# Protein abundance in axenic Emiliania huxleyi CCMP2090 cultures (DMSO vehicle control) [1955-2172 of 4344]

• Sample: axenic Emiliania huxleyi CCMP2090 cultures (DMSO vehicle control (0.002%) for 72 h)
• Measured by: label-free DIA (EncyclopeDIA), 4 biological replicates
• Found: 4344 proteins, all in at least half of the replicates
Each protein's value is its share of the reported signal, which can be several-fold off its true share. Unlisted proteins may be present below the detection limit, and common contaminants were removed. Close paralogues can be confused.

• EMIHUDRAFT_95245 – Nucleolar complex protein 2  38 ppm
• EMIHUDRAFT_247401 – peptidylprolyl isomerase  38 ppm
• EMIHUDRAFT_454826 – Endonuclease/exonuclease/phosphatase domain-containing protein  38 ppm
• EMIHUDRAFT_356827 – Uncharacterized protein  38 ppm
• EMIHUDRAFT_357028 – Uncharacterized protein  38 ppm
• EMIHUDRAFT_210303 – Uncharacterized protein  38 ppm
• EMIHUDRAFT_453760 – AAA+ ATPase domain-containing protein  38 ppm
• EMIHUDRAFT_206169 – Uncharacterized protein  37 ppm
• EMIHUDRAFT_112318 – Uncharacterized protein  37 ppm
• EMIHUDRAFT_423944 – Uncharacterized protein  37 ppm
• EMIHUDRAFT_467559 – U-box domain-containing protein  37 ppm
• EMIHUDRAFT_105413 – Glyceraldehyde-3-phosphate dehydrogenase  37 ppm
• EMIHUDRAFT_414809 – glutamine--tRNA ligase  37 ppm
• EMIHUDRAFT_427944 – NEDD8-activating enzyme E1 regulatory subunit  37 ppm
• EMIHUDRAFT_461703 – Choice-of-anchor I domain-containing protein  37 ppm
• EHUX00137_LOCUS1492 – Uncharacterized protein  37 ppm
• EMIHUDRAFT_461640 – CCR4-NOT transcription complex subunit 10  37 ppm
• EMIHUDRAFT_457382 – NADP-dependent oxidoreductase domain-containing protein  37 ppm
• EMIHUDRAFT_433832 – Uncharacterized protein  37 ppm
• EMIHUDRAFT_99372 – Nuclear pore complex protein Nup85  37 ppm
• EMIHUDRAFT_437447 – Uncharacterized protein  37 ppm
• EMIHUDRAFT_466106 – Uncharacterized protein  37 ppm
• EMIHUDRAFT_419792 – Uncharacterized protein  37 ppm
• EMIHUDRAFT_229375 – COX assembly mitochondrial protein  37 ppm
• EMIHUDRAFT_467237 – FAD-binding oxidoreductase/transferase type 4 C-terminal domain-containing protein  37 ppm
• EMIHUDRAFT_442978 – Uncharacterized protein  37 ppm
• EMIHUDRAFT_363966 – Uncharacterized protein  37 ppm
• EMIHUDRAFT_465210 – Cation/H+ exchanger domain-containing protein  37 ppm
• EMIHUDRAFT_198874 – Uncharacterized protein  37 ppm
• EMIHUDRAFT_350670 – Uncharacterized protein  37 ppm
• EMIHUDRAFT_355706 – Uncharacterized protein  37 ppm
• EMIHUDRAFT_101489 – HMG box domain-containing protein  37 ppm
• EMIHUDRAFT_361328 – DUF1995 domain-containing protein  37 ppm
• A0A0D3I8M7 – Protein kinase domain-containing protein  37 ppm
• EMIHUDRAFT_468448 – Uncharacterized protein  37 ppm
• SEC23A – Protein transport protein SEC23  37 ppm
• EMIHUDRAFT_215610 – Anaphase-promoting complex subunit 4 WD40 domain-containing protein  36 ppm
• EHUX00137_LOCUS47828 – NADP-dependent oxidoreductase domain-containing protein  36 ppm
• EMIHUDRAFT_427008 – Putative ABC transporter  36 ppm
• EMIHUDRAFT_463708 – PDZ domain-containing protein  36 ppm
• EMIHUDRAFT_222283 – glutaminase  36 ppm
• EMIHUDRAFT_469065 – Replication protein A subunit  36 ppm
• EMIHUDRAFT_65073 – Uncharacterized protein  36 ppm
• EMIHUDRAFT_221205 – Thioredoxin domain-containing protein  36 ppm
• EMIHUDRAFT_249939 – PCI domain-containing protein  36 ppm
• EMIHUDRAFT_247369 – Uncharacterized protein  36 ppm
• EMIHUDRAFT_449516 – Uncharacterized protein  36 ppm
• EMIHUDRAFT_416309 – SEP domain-containing protein  36 ppm
• EMIHUDRAFT_631906 – Arf-GAP domain-containing protein  36 ppm
• EMIHUDRAFT_65618 – Transcriptional regulatory protein  36 ppm
• EMIHUDRAFT_466199 – Tudor domain-containing protein  36 ppm
• EMIHUDRAFT_432409 – Uncharacterized protein  36 ppm
• EMIHUDRAFT_463658 – Protoporphyrinogen oxidase  36 ppm
• VTI1-4 – Vesicle transport through interaction with t-snares  36 ppm
• Rab1c – Ras-related protein  36 ppm
• EMIHUDRAFT_218353 – H/ACA ribonucleoprotein complex subunit  36 ppm
• EMIHUDRAFT_442718 – Anti-proliferative protein domain-containing protein  36 ppm
• EMIHUDRAFT_63089 – GOLD domain-containing protein  35 ppm
• EMIHUDRAFT_452658 – Mannitol dehydrogenase C-terminal domain-containing protein  35 ppm
• EMIHUDRAFT_434976 – Cytochrome P450  35 ppm
• EMIHUDRAFT_361171 – NYN domain-containing protein  35 ppm
• EMIHUDRAFT_468023 – FAD-binding domain-containing protein  35 ppm
• EMIHUDRAFT_466974 – Thioredoxin  35 ppm
• EMIHUDRAFT_455437 – N-acetyltransferase domain-containing protein  35 ppm
• EMIHUDRAFT_439982 – Putative short chain dehydrogenase  35 ppm
• EMIHUDRAFT_226579 – Uncharacterized protein  35 ppm
• EMIHUDRAFT_119265 – DJ-1/PfpI domain-containing protein  35 ppm
• EMIHUDRAFT_439477 – Uncharacterized protein  35 ppm
• EMIHUDRAFT_438298 – Pherophorin domain-containing protein  35 ppm
• EMIHUDRAFT_462667 – ribose-phosphate diphosphokinase  35 ppm
• EMIHUDRAFT_439552 – 3-ketoacyl-CoA synthase  35 ppm
• EMIHUDRAFT_465658 – Uncharacterized protein  35 ppm
• EMIHUDRAFT_199689 – Hcy-binding domain-containing protein  35 ppm
• EMIHUDRAFT_433458 – Tetratricopeptide repeat protein  35 ppm
• LSM5 – U6 snRNA-associated Sm-like protein LSm5  35 ppm
• EMIHUDRAFT_44801 – inorganic diphosphatase  35 ppm
• EMIHUDRAFT_415819 – Nuclear transport factor 2  35 ppm
• EMIHUDRAFT_521952 – dolichyl-diphosphooligosaccharide--protein glycotransferase  35 ppm
• EMIHUDRAFT_415365 – UBA domain-containing protein  34 ppm
• EMIHUDRAFT_465136 – NOT2/NOT3/NOT5 C-terminal domain-containing protein  34 ppm
• DYNL1 – Dynein light chain  34 ppm
• EMIHUDRAFT_466663 – Uncharacterized protein  34 ppm
• EMIHUDRAFT_436073 – Uncharacterized protein  34 ppm
• EMIHUDRAFT_463382 – Pre-mRNA-splicing factor 38  34 ppm
• EMIHUDRAFT_199513 – Uncharacterized protein  34 ppm
• EMIHUDRAFT_459906 – Uncharacterized protein  34 ppm
• EMIHUDRAFT_446503 – Uncharacterized protein  34 ppm
• EMIHUDRAFT_194914 – Uncharacterized protein  34 ppm
• EMIHUDRAFT_435586 – Glycosyltransferase 2-like domain-containing protein  34 ppm
• EMIHUDRAFT_224393 – Uncharacterized protein  34 ppm
• EMIHUDRAFT_416502 – DNAJ domain-containing protein  34 ppm
• EMIHUDRAFT_260345 – Uncharacterized protein  34 ppm
• EMIHUDRAFT_447526 – PHD-type domain-containing protein  34 ppm
• EMIHUDRAFT_429362 – NAD(P)-binding domain-containing protein  34 ppm
• EMIHUDRAFT_458546 – Putative acyl-CoA dehydrogenase  34 ppm
• EMIHUDRAFT_459824 – Uncharacterized protein  34 ppm
• EMIHUDRAFT_433126 – WH2 domain-containing protein  34 ppm
• EMIHUDRAFT_428593 – Serine/threonine-protein phosphatase  34 ppm
• EMIHUDRAFT_441197 – UBA domain-containing protein  34 ppm
• EMIHUDRAFT_467430 – Uncharacterized protein  33 ppm
• EMIHUDRAFT_49673 – J domain-containing protein  33 ppm
• EMIHUDRAFT_449356 – EGF-like domain-containing protein  33 ppm
• EMIHUDRAFT_456408 – RRM domain-containing protein  33 ppm
• EMIHUDRAFT_216821 – Signal recognition particle SRP54 subunit M-domain domain-containing protein  33 ppm
• EMIHUDRAFT_432054 – Uncharacterized protein  33 ppm
• EMIHUDRAFT_349920 – Beta-hydroxyacyl-ACP dehydratase  33 ppm
• EMIHUDRAFT_455292 – Uncharacterized protein  33 ppm
• EMIHUDRAFT_113033 – Uncharacterized protein  33 ppm
• EMIHUDRAFT_441547 – Acyl-CoA dehydrogenase family member 11  33 ppm
• EMIHUDRAFT_451575 – Uncharacterized protein  33 ppm
• EMIHUDRAFT_352537 – Cyclic nucleotide-binding domain-containing protein  33 ppm
• rpl36 – Large ribosomal subunit protein bL36c  33 ppm
• EMIHUDRAFT_458102 – Protein phosphatase  33 ppm
• EMIHUDRAFT_368378 – Uncharacterized protein  33 ppm
• EMIHUDRAFT_452847 – Uncharacterized protein  33 ppm
• EMIHUDRAFT_422285 – Protein kinase domain-containing protein  33 ppm
• EMIHUDRAFT_44624 – F-actin-capping protein subunit beta  33 ppm
• EMIHUDRAFT_459143 – Kringle domain-containing protein  33 ppm
• EMIHUDRAFT_359108 – uracil phosphoribosyltransferase  33 ppm
• EMIHUDRAFT_631970 – Vacuolar protein sorting-associated protein 51 homolog  33 ppm
• EHUX00137_LOCUS7463 – Cell differentiation protein rcd1  33 ppm
• EMIHUDRAFT_124502 – ER membrane protein complex subunit 10  33 ppm
• EMIHUDRAFT_208544 – Uncharacterized protein  33 ppm
• EMIHUDRAFT_247474 – Uncharacterized protein  33 ppm
• EMIHUDRAFT_442957 – Heme peroxidase  33 ppm
• EMIHUDRAFT_74380 – Peptidase M16  33 ppm
• EMIHUDRAFT_433678 – ATP-dependent Clp protease proteolytic subunit  33 ppm
• EMIHUDRAFT_631914 – Arf-GAP domain-containing protein  32 ppm
• EMIHUDRAFT_436548 – OTU domain-containing protein  32 ppm
• EMIHUDRAFT_317517 – DUF92 domain-containing protein  32 ppm
• EMIHUDRAFT_69788 – Cyclic nucleotide-binding domain-containing protein  32 ppm
• EMIHUDRAFT_466294 – dual-specificity kinase  32 ppm
• EMIHUDRAFT_462459 – 3-oxoacyl-reductase  32 ppm
• EMIHUDRAFT_433152 – Uncharacterized protein  32 ppm
• EMIHUDRAFT_203738 – Glycosyltransferase 2-like domain-containing protein  32 ppm
• EMIHUDRAFT_317418 – Uncharacterized protein  32 ppm
• EMIHUDRAFT_438664 – PARP-type domain-containing protein  32 ppm
• EMIHUDRAFT_435363 – Uncharacterized protein  32 ppm
• EMIHUDRAFT_468513 – Uncharacterized protein  32 ppm
• EMIHUDRAFT_217966 – WW domain-containing protein  32 ppm
• EMIHUDRAFT_416101 – UBC core domain-containing protein  32 ppm
• EMIHUDRAFT_229480 – Uncharacterized protein  32 ppm
• EMIHUDRAFT_102266 – FAD/NAD(P)-binding domain-containing protein  32 ppm
• EMIHUDRAFT_463656 – Uncharacterized protein  32 ppm
• EMIHUDRAFT_445242 – Glycosyltransferase, family 8  32 ppm
• EMIHUDRAFT_355058 – Peptidase C1A papain C-terminal domain-containing protein  32 ppm
• EMIHUDRAFT_465788 – Uncharacterized protein  32 ppm
• EMIHUDRAFT_198823 – NADP-dependent oxidoreductase domain-containing protein  32 ppm
• A0A0D3J2I0 – AAA+ ATPase domain-containing protein  32 ppm
• EMIHUDRAFT_631938 – Rab-GAP TBC domain-containing protein  31 ppm
• EMIHUDRAFT_212164 – Pre-mRNA-processing factor 19  31 ppm
• EMIHUDRAFT_435325 – Uncharacterized protein  31 ppm
• EMIHUDRAFT_414632 – Uncharacterized protein  31 ppm
• EMIHUDRAFT_222215 – Uncharacterized protein  31 ppm
• ECH14 – 3-hydroxyisobutyryl-CoA hydrolase  31 ppm
• EMIHUDRAFT_468049 – Carnitine O-acyltransferase  31 ppm
• ARP3 – Actin-related protein 3  31 ppm
• EMIHUDRAFT_434769 – Cullin family profile domain-containing protein  31 ppm
• EMIHUDRAFT_100956 – NADH dehydrogenase [ubiquinone] 1 alpha subcomplex subunit 13  31 ppm
• EMIHUDRAFT_42726 – PPM-type phosphatase domain-containing protein  31 ppm
• EMIHUDRAFT_363806 – Thioredoxin domain-containing protein  31 ppm
• VPS31B – Vacuolar protein sorting protein 31B  31 ppm
• EMIHUDRAFT_240699 – 3,4-dihydroxy-2-butanone-4-phosphate synthase  31 ppm
• EMIHUDRAFT_422633 – Calnexin  31 ppm
• EMIHUDRAFT_63125 – Cysteine synthase  31 ppm
• EMIHUDRAFT_104329 – ATP-grasp domain-containing protein  31 ppm
• EMIHUDRAFT_423761 – biotin synthase  31 ppm
• EMIHUDRAFT_240215 – Uncharacterized protein  31 ppm
• EMIHUDRAFT_198142 – Uncharacterized protein  30 ppm
• EMIHUDRAFT_467386 – Ubiquitin fusion degradation 1 protein  30 ppm
• EMIHUDRAFT_439209 – Sigma 54 modulation/S30EA ribosomal protein C-terminal domain-containing protein  30 ppm
• EMIHUDRAFT_356778 – Heme oxygenase  30 ppm
• EMIHUDRAFT_51576 – RNA helicase  30 ppm
• EMIHUDRAFT_450456 – Vacuolar protein 8  30 ppm
• EMIHUDRAFT_448717 – Sulfotransferase domain-containing protein  30 ppm
• EMIHUDRAFT_99665 – Peptidase C1A papain C-terminal domain-containing protein  30 ppm
• EMIHUDRAFT_442085 – Methyltransferase type 11 domain-containing protein  30 ppm
• EMIHUDRAFT_432312 – Peroxiredoxin  30 ppm
• EHUX00137_LOCUS44745 – riboflavin kinase  30 ppm
• EMIHUDRAFT_99790 – Uncharacterized protein  30 ppm
• EMIHUDRAFT_433327 – Gelsolin-like domain-containing protein  30 ppm
• EMIHUDRAFT_445358 – Uncharacterized protein  30 ppm
• EMIHUDRAFT_201263 – UAS domain-containing protein  30 ppm
• EMIHUDRAFT_416368 – Putative short-chain dehydrogenase/reductase SDR  30 ppm
• EMIHUDRAFT_431018 – Uncharacterized protein  30 ppm
• EMIHUDRAFT_311691 – GTPase Der  30 ppm
• EMIHUDRAFT_449943 – Guanylate kinase-like domain-containing protein  30 ppm
• EMIHUDRAFT_462815 – DNA topoisomerase 1  30 ppm
• EMIHUDRAFT_464599 – Glucokinase  29 ppm
• EMIHUDRAFT_237489 – SSD domain-containing protein  29 ppm
• EMIHUDRAFT_435205 – Uncharacterized protein  29 ppm
• EMIHUDRAFT_469192 – Importin N-terminal domain-containing protein  29 ppm
• EMIHUDRAFT_230846 – Uncharacterized protein  29 ppm
• EMIHUDRAFT_250080 – Thioredoxin domain-containing protein  29 ppm
• EMIHUDRAFT_453755 – Ribosome maturation protein SBDS  29 ppm
• EMIHUDRAFT_104160 – Uncharacterized protein  29 ppm
• EMIHUDRAFT_353879 – Activator of Hsp90 ATPase AHSA1-like N-terminal domain-containing protein  29 ppm
• EMIHUDRAFT_426038 – Cytochrome b5 heme-binding domain-containing protein  29 ppm
• EMIHUDRAFT_421924 – Chlorophyll synthase  29 ppm
• EMIHUDRAFT_349830 – ABC1 atypical kinase-like domain-containing protein  29 ppm
• EMIHUDRAFT_196550 – AMP-dependent synthetase/ligase domain-containing protein  29 ppm
• EMIHUDRAFT_428179 – Protein kinase domain-containing protein  29 ppm
• A0A0D3I0Y4 – Uncharacterized protein  29 ppm
• EMIHUDRAFT_356054 – Uncharacterized protein  29 ppm
• KYNU – Kynureninase  29 ppm
• EMIHUDRAFT_446637 – V-type proton ATPase subunit S1/VOA1 transmembrane domain-containing protein  29 ppm
• EMIHUDRAFT_467072 – Uncharacterized protein  29 ppm
• EMIHUDRAFT_367105 – Uncharacterized protein  29 ppm
• EMIHUDRAFT_420867 – Uncharacterized protein  29 ppm
• EMIHUDRAFT_224105 – HSF-type DNA-binding domain-containing protein  29 ppm
• EMIHUDRAFT_234877 – DUF3611 family protein  29 ppm
• A0A0D3KK11 – Thioredoxin domain-containing protein  29 ppm
• EMIHUDRAFT_438689 – Uncharacterized protein  29 ppm
• EMIHUDRAFT_202655 – Uncharacterized protein  29 ppm
• EMIHUDRAFT_209469 – Extracellular solute-binding protein  29 ppm
• EMIHUDRAFT_56777 – Phospholipase/carboxylesterase/thioesterase domain-containing protein  29 ppm
• EMIHUDRAFT_435052 – Uncharacterized protein  29 ppm
• EMIHUDRAFT_49097 – Sm domain-containing protein  29 ppm